## STING, Stimulator of interferon protein, Homo sapiens

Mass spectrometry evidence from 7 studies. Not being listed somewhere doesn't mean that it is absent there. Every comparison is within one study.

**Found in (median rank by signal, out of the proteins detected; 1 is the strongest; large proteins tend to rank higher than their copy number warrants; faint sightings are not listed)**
* hTERT-BJ-5ta fibroblasts | #680 of 2300 (1 study)
* gingival fibroblasts (Homo sapiens with Human alphaherpesvirus 1) | #1000 of 5200 (1 study)
* coronary artery smooth muscle cells | #1800 of 3600 (2 studies, 1600 to 2000)
* neutrophils | #1600 of 2500 (1 study)
* breast | #3500 of 7300 (1 study)

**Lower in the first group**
* interleukin-4 (M2a polarisation) vs M-CSF-only control [surface proteins of human monocyte-derived macrophages differentiated in culture from CD14+ blood monocytes]: 2.3-fold (n=2)